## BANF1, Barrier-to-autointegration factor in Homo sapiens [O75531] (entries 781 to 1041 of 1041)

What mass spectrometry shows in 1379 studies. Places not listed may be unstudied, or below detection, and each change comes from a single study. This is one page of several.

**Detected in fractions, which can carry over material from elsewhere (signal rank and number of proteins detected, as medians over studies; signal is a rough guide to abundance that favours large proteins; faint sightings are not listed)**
- MCF7 cells, extracellular vesicles	#47 of 940 (3 studies, 18 to 330)
- HEK293T cells, extracellular vesicles	#72 of 2100 (3 studies, 70 to 430)
- MDA-MB-231 cells, nucleus	#120 of 4600 (1 study)
- K562 cells, mitochondria soluble fraction	#86 of 2200 (1 study)
- kidney tubulointerstitium, extracellular matrix-enriched fraction	#74 of 1500 (1 study)
- HEK293 cells, Sarkosyl-soluble fraction	#120 of 3300 (1 study)
- HAP1 cells, mitochondria	#110 of 2700 (1 study)
- glomerulus, extracellular matrix-enriched fraction	#85 of 1100 (1 study)
- iPSC-derived cardiac fibroblast matrix, decellularized extracellular matrix	#200 of 5700 (1 study)
- LAPC-4 cells, extracellular vesicles	#210 of 5600 (1 study)
- A549 cells, nucleus	#110 of 1500 (1 study)
- HCT116 cells, extracellular vesicles	#76 of 630 (1 study)
- HT-1197 cells, amyloid fraction	#120 of 1500 (1 study)
- 16HBE14o- cells, microvesicles	#190 of 3800 (1 study)
- HEK293F cells, microsomes	#180 of 3500 (1 study)
- pancreatic cancer cell lines, nucleus	#160 of 2800 (1 study)
- SK-OV-3 cells, extracellular vesicles	#110 of 1200 (1 study)
- T cells, extracellular vesicles	#74 of 560 (1 study)
- NLF cells, plasma membrane	#210 of 4300 (1 study)
- neuroblastoma tumoroids, culture medium	#110 of 1200 (1 study)
- K562 cells, mitochondria	#180 of 3100 (1 study)
- K562 cells, mitochondria insoluble fraction	#170 of 2700 (1 study)
- engineered vascular tissue, ECM-enriched extract (guanidine)	#340 of 7800 (1 study)
- NB-EBC1 cells, plasma membrane	#270 of 5000 (1 study)
- SK-N-BE(2)-C cells, plasma membrane	#270 of 4900 (1 study)
- U2OS cells, nucleus	#160 of 1600 (1 study)
- ARPE-19 cells, extracellular vesicles	#160 of 1700 (1 study)
- AGS cells, extracellular vesicles (Homo sapiens with Helicobacter pylori)	#180 of 1600 (1 study)
- NGP cells, plasma membrane	#360 of 5500 (1 study)
- SH-SY5Y cells, plasma membrane	#330 of 4600 (1 study)
- breast adipose tissue, extracellular vesicles	#230 of 2300 (1 study)
- MEG-01 cells, secretome	#240 of 2300 (1 study)
- THP-1 cells, culture medium	#220 of 2000 (1 study)
- cardiac progenitor cells, extracellular vesicles	#150 of 960 (2 studies, 79 to 230)
- LS1034 cells, culture medium	#380 of 5700 (1 study)
- vascular smooth muscle cells, extracellular vesicles	#310 of 3900 (1 study)
- A3.01 cells, extracellular vesicles	#140 of 770 (1 study)
- SW480 cells, culture medium	#370 of 5100 (1 study)
- lung, extracellular vesicles	#220 of 1800 (1 study)
- AC16 cells, extracellular vesicles	#230 of 2000 (1 study)
- stromal vascular fraction, extracellular vesicles	#100 of 390 (1 study)
- K562 cells, extracellular vesicles	#180 of 1200 (1 study)
- HD-MB03 cells, nucleus	#260 of 2200 (1 study)
- iPSC-derived astrocytes, extracellular vesicles (Homo sapiens with JC polyomavirus)	#350 of 3600 (1 study)
- IMR-5 cells, plasma membrane	#400 of 4500 (1 study)
- skeletal muscle, mitochondria-enriched fraction	#200 of 1100 (1 study)
- MDA-MB-231 cells, extracellular vesicles	#180 of 860 (5 studies, 42 to 360)
- AGS cells, extracellular vesicles	#240 of 1400 (1 study)
- MCF7 cells, membrane and organelle fraction	#270 of 1800 (1 study)
- RPE-1 cells, cell-derived extracellular matrix	#230 of 1200 (1 study)
- SHEP21N cells, membranes	#370 of 3200 (1 study)
- fibroblasts, organelles	#530 of 6700 (1 study)
- NCI-H358 tumoroids, extracellular matrix extract	#330 of 2500 (1 study)
- HCT116 cells, nucleus	#400 of 3500 (3 studies, 120 to 1300)
- brain microvascular endothelial cells, extracellular vesicles (Homo sapiens with Escherichia coli)	#230 of 1200 (1 study)
- neuroblastoma xenograft, plasma membrane	#450 of 4300 (1 study)
- HEK293 cells, mitochondria	#390 of 3100 (4 studies, 150 to 530)
- CD8+ T cells, extracellular vesicles	#170 of 580 (1 study)
- NBL-S cells, plasma membrane	#490 of 4800 (1 study)
- HL-60 cells, nucleus	#310 of 1900 (1 study)
- fibroblasts, organelles (Homo sapiens with Murine respirovirus)	#610 of 6700 (1 study)
- BxPC-3 cells, culture medium	#380 of 2600 (1 study)
- Caco-2 cells, culture medium	#330 of 2000 (1 study)
- seminal plasma, extracellular vesicles	#360 of 2200 (1 study)
- primary NK cells, extracellular vesicles	#320 of 1700 (1 study)
- 16HBE14o- cells, extracellular vesicles	#230 of 830 (1 study)
- Kelly cells, plasma membrane	#470 of 3400 (1 study)
- RPE1 cells, chromatin	#570 of 4600 (1 study)
- lung fibroblasts, extracellular matrix	#250 of 850 (1 study)
- 16HBE14o- cells, microvesicles (Homo sapiens with Mycobacteroides abscessus)	#580 of 4500 (1 study)
- brain, extracellular matrix	#300 of 1200 (1 study)
- brain microvascular endothelial cells, culture medium	#360 of 1700 (1 study)
- KBM-7 cells, chromatin	#500 of 3200 (1 study)
- pancreatic ductal adenocarcinoma cells, secretome	#490 of 3100 (1 study)
- SH-SY5Y cells, extracellular neuromelanin-like granules	#380 of 1900 (1 study)
- OMM2.5 cells, extracellular vesicles	#360 of 1600 (1 study)
- MDA-MB-231 cells, membranes	#610 of 4300 (1 study)
- ascites, extracellular vesicles	#370 of 1600 (2 studies, 250 to 500)
- breast cancer cell lines, culture medium	#360 of 1500 (1 study)
- DOK cells, migrasomes	#450 of 2300 (1 study)
- KG-1a cells, SMA-resistant membranes	#500 of 2700 (1 study)
- brain microvascular endothelial cells, extracellular vesicles	#460 of 2200 (2 studies, 250 to 670)
- iPSC-derived astrocytes, extracellular vesicles	#590 of 3600 (1 study)
- MM.1S cells, cell surface	#540 of 2900 (1 study)
- HEK293T cells, SEC61b-positive ER membrane vesicles	#410 of 1700 (1 study)
- HCT116 cells, membranes	#560 of 3100 (2 studies, 420 to 700)
- SU-DHL-5 cells, chromatin	#590 of 3400 (1 study)
- HEK293F cells, sucrose cushion pellet	#460 of 2000 (1 study)
- metastatic melanoma tissue, extracellular vesicles	#820 of 6000 (1 study)
- HCT116 cells, culture medium	#520 of 2500 (1 study)
- MDA-MB-231 cells, cytosol	#690 of 4200 (1 study)
- BLaER1 cells, chromatin	#740 of 4800 (1 study)
- PLB-985 cells, extracellular vesicles	#410 of 1400 (1 study)
- skin, cellular extract	#420 of 1500 (1 study)
- MDA-MB-231 cells, culture medium	#590 of 3000 (1 study)
- HCT116 cells, mitochondria	#580 of 2700 (1 study)
- PLB-985 cells, extracellular vesicles (Homo sapiens with Aspergillus fumigatus)	#440 of 1500 (1 study)
- SK-N-AS cells, plasma membrane	#750 of 4400 (1 study)
- urine, extracellular vesicles	#480 of 1700 (1 study)
- HEK293 cells, cytosol	#700 of 3500 (1 study)
- glioblastoma cells, mitochondria-associated membranes	#1000 of 7500 (1 study)
- angular gyrus, sarkosyl-insoluble fraction	#1100 of 7500 (1 study)
- MDS-L cells, nucleus	#600 of 2400 (1 study)
- cerebral cortex, microvessels	#980 of 6100 (1 study)
- HS-5 cells, culture medium	#570 of 1900 (1 study)
- HCT116 cells, cytoplasm	#750 of 3200 (1 study)
- Expi293F cells, extracellular vesicles	#710 of 2900 (1 study)
- glioblastoma cells, culture medium	#640 of 2400 (1 study)
- HEK293 cells, soluble fraction	#870 of 4300 (1 study)
- KM12L4a cells, culture medium	#710 of 2700 (1 study)
- RKO cells, culture medium	#640 of 2200 (1 study)
- U937 cells, culture medium	#630 of 2100 (1 study)
- myotubes, culture medium	#700 of 2500 (1 study)
- amniotic fluid, extracellular vesicles	#820 of 3400 (1 study)
- Jurkat cells, extracellular vesicles	#920 of 4100 (2 studies, 900 to 920)
- HEK293T cells, mitochondria	#820 of 2800 (1 study)
- iPSC-derived cortical neurons, insoluble fraction	#900 of 3200 (1 study)
- H1299 cells, nuclear inclusions	#960 of 3300 (1 study)
- foreskin fibroblasts, nucleus	#1200 of 4500 (1 study)
- fibroblasts, nucleus	#1700 of 6600 (1 study)
- fibroblasts, cytosol (Homo sapiens with Murine respirovirus)	#1700 of 5900 (1 study)
- fibroblasts, nucleus (Homo sapiens with Murine respirovirus)	#1800 of 6600 (1 study)
- engineered vascular tissue, soluble extract	#2000 of 8100 (1 study)

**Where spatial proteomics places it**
- lysosome (UniProt gives nucleus and chromosome)	MRC-5 cells, fibroblasts
- mitochondrion (UniProt gives nucleus and chromosome)	MRC-5 cells

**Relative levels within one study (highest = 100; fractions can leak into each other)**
- hCMEC/D3 cells crude membranes 100, HBMEC/ciB cells crude membranes 81, hCMEC/D3 cells plasma membrane 66, HBMEC/ciB cells plasma membrane 38
- T47D cells 100, MCF7 cells 88, HCC38 cells 74, HCC1419 cells 71, down to BT-20 cells 57
- Kupffer cells 100, hepatic stellate cells 46, liver sinusoidal endothelial cells 39, hepatocytes 14
- ECRF24 cells 100, Caki-1 cells 79, Caki-2 cells 59, ACHN cells 54, down to A-498 cells 43
- KG-1a cells 100, ME-1 cells 96, SET-2 cells 87, NB4 cells 73, down to SIG-M5 cells 32
- COR-L24 cells 100, KYSE-270 cells 46, TT cells 37, SU.86.86 cells 30
- stromal vascular fraction 100, white adipose tissue 28, adipocytes 18
- PH5CH hepatocytes 100, HLE cells 86, SNU-387 cells 66, Hep3B cells 51, down to HuH-6 cells 18
- MCF7 cells 100, SK-MEL-147 cells 90, NCI-H1975 cells 69, LPS141 cells 69, down to SK-MEL-2 cells 25
- Panc 10.05 cells 100, PANC-1 cells 54, AsPC-1 cells 48, SW1990 cells 47, down to HPAC cells 26
- PH5CH cells 100, HLE cells 86, PH5CH-LTm cells 86, PH5CM-LTb1 cells 73, down to Huh-6 cells 18
- NCI-H1437 cells culture medium 100, NCI-H1975 cells culture medium 55, NCI-H23 cells culture medium 36
- PANC-1 and stellate cell co-culture 100, PANC-1 cells 95, pancreatic stellate cells 43
- SK-OV-3 cells 100, KURAMOCHI cells 100, ES-2 cells 86, CaOV3 cells 84, down to A2780 cells 46
- bone marrow reticulocytes 100, reticulocytes 49
- fractions of neural stem cells: nucleus 100, cytosol 15, whole 13
- fractions of MDA-MB-231 cells: small extracellular vesicles 100, blebbisomes 23, motile vesicles 22, large extracellular vesicles 21

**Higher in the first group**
- PRDX6 knockdown vs control siRNA, in human A549 lung carcinoma cells: 1.6× (n=3)
- PRDX6 knockdown vs control siRNA, both with 4 Gy ionizing radiation, in human A549 lung carcinoma cells: 1.6× (n=3)
- 3D culture vs 2D adherent culture, control shGFP cells, in human A673 Ewing sarcoma cells: 1.6× (n=3)
- day 25 vs day 0 of differentiation, in human cerebral organoids derived from stem cells: 1.7× (n=4)
- menadione vs untreated, in human DU145 prostate cancer cells: 1.5× (n=4)
- chronic heat stress 39 °C for 1 day vs 37 °C, wild type, in human HEK293T cells: 1.7× (n=3)
- TSPAN3 overexpression vs CD63 overexpression, in extracellular vesicles from human HEK-293T cells: 2.4× (n=3)
- NDUFS2 knockout vs wild type, in human HEK293T cells: 1.5× (n=3)
- Torin2 (24 h) vs DMSO, in human HMC3 microglial cells: 1.5× (n=3)
- Inflachromene (5 days) vs untreated, in proliferative early-passage human IMR90 lung fibroblasts: 1.5× (n=3)
- day 2 vs day 0 of neuronal differentiation, in H9 human embryonic stem cells differentiating into induced neurons by NGN2 induction: 1.4× (n=2)
- day 4 vs day 0 of neuronal differentiation, in H9 human embryonic stem cells differentiating into induced neurons by NGN2 induction: 1.6× (n=2)
- day 6 vs day 0 of neuronal differentiation, in H9 human embryonic stem cells differentiating into induced neurons by NGN2 induction: 3.1× (n=2)
- day 12 vs day 0 of neuronal differentiation, in H9 human embryonic stem cells differentiating into induced neurons by NGN2 induction: 1.6× (n=2); this study has 4 more such comparisons
- iPSC 201B7 vs parental dermal fibroblasts, in human induced pluripotent stem cells 201B7 vs human dermal fibroblasts HDF1388 in culture: 1.7× (n=3)
- day 3 vs day 0 of doxycycline-induced NGN3 differentiation, in human NGN3-inducible iPSC-derived neurons (NGN3m line) differentiated in culture: 1.5× (n=3)
- pitavastatin (24 h) vs DMSO, in BRAF-inhibitor resistant cells, in human K029A melanoma cells: 1.6× (n=3)
- heat shock (1 h recovery) vs mock shock, in NP-40-soluble proteins of human K562 cells: 1.3× (n=3)
- chromophobe renal cell carcinoma tumour vs adjacent healthy kidney tissue, in adjacent non-tumour kidney tissue from patients with chromophobe renal cell carcinoma: 1.6× (n=10)
- hepatocellular carcinoma tumor vs matched adjacent non-tumor tissue, in liver tissue of hepatocellular carcinoma patients: 2.3× (n=8)
- lymphocyte-rich hepatocellular carcinoma vs adjacent normal tissue, in formalin-fixed paraffin-embedded liver tissue from patients with hepatocellular carcinoma: 1.8× (n=13)
- severe alcohol-related hepatitis vs healthy liver, in RIPA-soluble protein fraction of human liver tissue: 1.6× (n=11)
- formalin-fixed paraffin-embedded vs fresh frozen preservation, in WHO grade I meningioma tumour tissue from patients: 1.7× (n=8)
- pancreatoblastoma vs normal, in formalin-fixed paraffin-embedded pancreas tissue from people: 1.5× (n=9)
- olaparib plus abiraterone (24 h) vs untreated, in patient-derived organoids from metastatic prostate cancer (line B110L): 1.7× (n=2)
- olaparib plus abiraterone vs olaparib alone (24 h), in patient-derived organoids from metastatic prostate cancer (line B110L): 1.6× (n=2)
- HFrEF with right ventricular dysfunction vs non-failing donor hearts, in right ventricular myocardium of human hearts: 3.3× (n=10)
- 6 h recovery vs no recovery after 1.75 mM formaldehyde, wild type, in DNA-cross-linked proteins purified (PxP) from human RPE1 cells: 18× (n=3)
- 6 h recovery vs no recovery after 1.75 mM formaldehyde, CSB knockout, in DNA-cross-linked proteins purified (PxP) from human RPE1 cells: 21× (n=3)
- synovial sarcoma vs undifferentiated pleomorphic sarcoma, in formalin-fixed paraffin-embedded soft tissue sarcoma tumours from patients: 1.5× (n=8)
- ERAP1 inhibitor compound 3 (10 µM, 6 days) vs DMSO control, in human THP-1 leukemia cells: 1.5× (n=3)
- PMA-differentiated M0 macrophages vs undifferentiated THP-1 monocytes, in PMA-differentiated human THP-1 macrophages vs human THP-1 cells: 2.1× (n=3)
- H2O2 (60 min) vs untreated, in chromatin fraction of human U2OS cells: 6.2× (n=4)
- DON vs untreated, in human U937 promonocytic cells: 1.7× (n=3)
- DON plus prostratin vs untreated, in human U937 promonocytic cells: 1.7× (n=3)

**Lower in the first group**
- adrenocortical tumour vs normal adrenal tissue, in adrenal gland tissue from children: 1.9× (n=32)
- TL12-186 (3 µM, 20 h) vs DMSO, in washed human blood platelets incubated in platelet-rich plasma: 1.3× (n=3)
- adipogenic differentiation (14 days) vs undifferentiated, in human bone marrow-derived mesenchymal stromal cells expanded in culture: 1.9× (n=5)
- STM METTL3 inhibitor vs DMSO, in cultured human cells: 2.1× (n=4)
- 14 days of differentiation (PBS) vs undifferentiated, in human neural stem cells differentiated in culture for 14 days vs human neural stem cells in culture: 2.3× (n=3)
- rosiglitazone vs solvent control, in adipocytes differentiated in culture from stromal vascular fraction cells of human subcutaneous adipose tissue: 2.9× (n=7)
- toxic epidermal necrolysis vs healthy skin, in pan-cytokeratin-positive keratinocytes laser-microdissected from FFPE skin biopsies of people: 1.6× (n=5)
- SDHA knockout vs control, in human HEK293 cells: 1.6× (n=3)
- MG132 vs DMSO in cysteine-free medium, in human HEK293T cells: 1.7× (n=4)
- day 12 of hepatogenic differentiation vs day 0 undifferentiated, in human induced pluripotent stem cells undergoing hepatogenic differentiation: 2.8× (n=4)
- simvastatin (25 µM, 48 h) vs vehicle control, in human HepG2 cells: 2.4× (n=3, technical repeats)
- testosterone, follistatin and myokine cocktail combined vs untreated, in human embryonic stem cell-derived skeletal muscle myotubes (GENEA016 line) differentiated in culture: 3× (n=3)
- follistatin vs untreated, in human embryonic stem cell-derived skeletal muscle myotubes (GENEA016 line) differentiated in culture: 1.6× (n=3)
- ATRA (10 µM, 72 h) vs no ATRA, wild type, in human HL-60 cells: quantified only in WT 72 h (n=2)
- 25 µM mitragynine (24 h) vs DMSO vehicle, in human HT-29 colorectal adenocarcinoma cells: 1.6× (n=5)
- replicative senescent vs proliferative, both ATP-supplemented, in NP-40-insoluble fraction of human IMR90 lung fibroblasts: 1.6× (n=4)
- Ngn2-induced neurons (18 days) vs hiPSCs, in human hiPSC-derived Ngn2-induced neurons vs human hiPSCs: 1.5× (n=2)
- JC polyomavirus infection (day 28) vs mock infection, in small extracellular vesicles from the supernatant of human iPSC-derived astrocytes: 2.1× (n=4)
- day 60 vs day 5 of maturation, cTnC D65A mutant, in human iPSC-derived cardiomyocytes: 2.6× (n=3)
- day 13 of differentiation vs day 0 iPSCs, in human Ff-I01 iPSCs differentiated into hepatocyte-like cells in 2D culture: 1.8× (n=3)
- day 17 of differentiation vs day 0 iPSCs, in human Ff-I01 iPSCs differentiated into hepatocyte-like cells in 2D culture: 2.5× (n=2)
- day 21 of differentiation vs day 0 iPSCs, in human Ff-I01 iPSCs differentiated into hepatocyte-like cells in 2D culture: 2.4× (n=3)
- day 34 vs day 22 of differentiation, in kidney organoids differentiated from human induced pluripotent stem cells: 2× (n=3)
- differentiation day 3 (72 h) vs proliferating myoblasts (day -1), in immortalized human KM155C25 skeletal muscle satellite cells: 1.6× (n=3)
- differentiation day 4 (96 h) vs proliferating myoblasts (day -1), in immortalized human KM155C25 skeletal muscle satellite cells: 1.6× (n=3)
- hepatocellular carcinoma vs intrahepatic cholangiocarcinoma on normal liver, in fresh-frozen tumour tissue from patients with liver or bile duct cancers: 3.1× (n=6)
- palbociclib (7 days) vs DMSO, in serum-containing medium, in human MDA-MB-231 breast cancer cells: 1.7× (n=2)
- palbociclib (7 days) vs DMSO, serum-free medium for the last 24 h, in human MDA-MB-231 breast cancer cells: 1.3× (n=3)
- BCL2 inhibitor (72 h) vs DMSO, in human high-grade serous ovarian cancer cells: 1.6× (n=3)
- day 59 duct-like organoids vs day 13 pancreatic progenitors, in pancreatic cells differentiated in vitro from human embryonic stem cell line HUES8: 1.7× (n=3)
- PC3 prostate cancer cells vs benign RWPE-1 cells, both in MEM, in human PC3 prostate cancer cells vs human RWPE-1 benign prostate epithelial cells: 1.6× (n=3)
- 12 h after enzymatic dissociation vs undissociated monolayer, in human induced pluripotent stem cell-derived retinal pigment epithelium monolayers: 1.5× (n=3)
- 48 h after enzymatic dissociation vs undissociated monolayer, in human induced pluripotent stem cell-derived retinal pigment epithelium monolayers: 1.6× (n=3)
- palbociclib alone (enlarged) vs palbociclib plus Torin1 for 6 days, in human RPE1 cells arrested in G1 with palbociclib: 1.4× (n=3)
- enlarged cells vs contact-inhibited cells, both in palbociclib for 6 days, in human RPE1 cells arrested in G1 with palbociclib: 1.5× (n=3)
- 2 days after wounding vs 1 day after wounding, in full-thickness skin biopsies from leg wounds of healthy older adults: 2.3× (n=14)
- 7 days after wounding vs 1 day after wounding, in full-thickness skin biopsies from leg wounds of healthy older adults: 2.7× (n=14)
- 500 nM decitabine vs untreated, in human SKOV3-IP1 ovarian cancer cells: 1.7× (n=3)
- DOT1L inhibitor plus EZH2 inhibitor vs DMSO, in human SU-DHL-6 diffuse large B cell lymphoma cells: 1.6× (n=4)
- MZ1-resistant vs parental, in human SUM159 breast cancer cells: 1.8× (n=4)
- TNF plus cycloheximide (24 h) vs before treatment, in culture supernatant of human THP-1 cells: 1.5× (n=4)
- reconditioning with whole blood vs decellularized, in tissue-engineered human veins: 1.4× (n=15)
- aging vs control, in human WI-38 fibroblast cells: 1.7×

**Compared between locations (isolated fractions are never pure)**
- adipocyte-fraction EVs vs stromal vascular fraction EVs, in Homo sapiens extracellular vesicles: 27× lower (n=11)
- primary adipocytes vs stromal vascular fraction, in Homo sapiens: 5.7× lower (n=7)
- CAF secretome vs colorectal cancer cell secretome, in Homo sapiens culture medium: 1.7× lower (n=9)
- P1 subpopulation vs unfractionated bulk sEVs, in Homo sapiens cardiac progenitor cells extracellular vesicles: 5.3× lower (n=4)
- P1 vs P2 subpopulation, in small extracellular vesicles from human cardiac progenitor cell cultures, SEC-separated: 6.8× lower (n=4)
- P3 vs P2 subpopulation, in small extracellular vesicles from human cardiac progenitor cell cultures, SEC-separated: 2.1× lower (n=4)
- membrane/organelle fraction vs cytosol, resting cells, in Homo sapiens CD4+ T cells: 2.1× lower (n=3)
- nucleus vs cytoplasm in mock-infected cells, in Homo sapiens cultured cells: 7.3× higher (n=4)
- heavy EVs vs small EVs, in conditioned medium of human DiFi colorectal cancer cells grown in a 3D hollow-fiber bioreactor: quantified only in Heavy EVs (n=4)
- foreskin fibroblasts vs H9 embryonic stem cells, in Homo sapiens: 1.3× lower (n=3)
- foreskin fibroblasts vs HS980 embryonic stem cells, in Homo sapiens: 1.3× lower (n=3)
- nuclear vs cytoplasmic fraction, mock-infected, in Homo sapiens foreskin fibroblasts: 4.4× higher (n=3)
- red HAVOC partition vs bulk section, in FFPE IDH-wild-type glioblastoma tissue sections: 2.1× higher (n=3)
- plasma membrane vs crude membrane in HBMEC/ciB cells, in Homo sapiens HBMEC/ciB cells: 2.1× lower (n=3)
- HBMEC/ciB vs hCMEC/D3 plasma membrane, in Homo sapiens plasma membrane: 1.8× lower (n=3)
- plasma membrane vs crude membrane in hCMEC/D3 cells, in Homo sapiens hCMEC/D3 cells: 1.6× lower (n=3)
- hepatic stellate cells vs hepatocytes, in Homo sapiens: 2.9× higher (n=3)
- HepG2 cells vs PH5CH hepatocytes, in Homo sapiens: 4.7× lower (n=3)
- HT-29 cells vs iPSCs, in Homo sapiens: 1.5× higher (n=3)
- Huh-7 Lunet hepatoma cells vs HEK293 cells, in Homo sapiens: 1.8× lower (n=4)
- HUVECs vs iPSCs, in Homo sapiens: 1.7× lower (n=3)
- KURAMOCHI vs NIHOVCAR3 cells, in Homo sapiens: 2× higher (n=6)
- liver sinusoidal endothelial cells vs hepatocytes, in Homo sapiens: 2.5× higher (n=3)
- MCF-7 vs HEK293 cells, in Homo sapiens: 2.6× higher (n=3)
- MoVes vs small EVs, in extracellular vesicles from human MDA-MB-231 breast cancer cells: 4.1× lower (n=3)
- MDA-MB-453 exosomes vs MCF7 exosomes, in Homo sapiens extracellular vesicles: 2.8× lower (n=4)
- nucleus vs whole cell input, in human neural stem cells: 7.7× higher (n=4)
- nucleus vs cytosol, in human neural stem cells: 6.5× higher (n=4)
- ductal organoids vs exocrine tissue, in Homo sapiens: 2.6× lower (n=2)
- islets vs exocrine tissue, non-pregnant, in Homo sapiens: 1.6× lower (n=6)
- stroma vs tumor epithelium, in Homo sapiens: 1.7× lower (n=15)
- PC3 vs 22RV1 cells, both vehicle controls in full medium, in Homo sapiens: 2.5× lower (n=2)
- RKO cells vs iPSCs, in Homo sapiens: 1.5× higher (n=3)
- SCC-25 cells vs HSC-6 cells, in Homo sapiens: 1.9× lower (n=3)
- fast-twitch vs slow-twitch fibers, before training, in Homo sapiens skeletal muscle fibers: 1.7× higher (n=5)
- small membrane-bound remnants vs cell lysate, in human SW480 colorectal cancer cells: 6.8× higher (n=3)
- extracellular vesicles vs whole cell lysate, in Homo sapiens trophectoderm stem cells: 1.7× higher (n=6)
- whole adipose tissue vs stromal vascular fraction, in Homo sapiens: 3.1× lower (n=7)

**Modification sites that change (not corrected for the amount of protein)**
- K18 acetylation (O75531): HDAC3 knockout with catalytically inactive HDAC3 vs wild type, in human HAP1 cells: 1.6× lower (n=3)
- K32 acetylation (O75531): HDAC3 knockout with catalytically inactive HDAC3 vs wild type, in human HAP1 cells: 1.5× lower (n=3)
- S4 phosphorylation (O75531): bFGF (50 ng/ml, 5 min) vs PBS, both with Prostetin pretreatment, in human D425 medulloblastoma cells: 1.4× higher (n=3)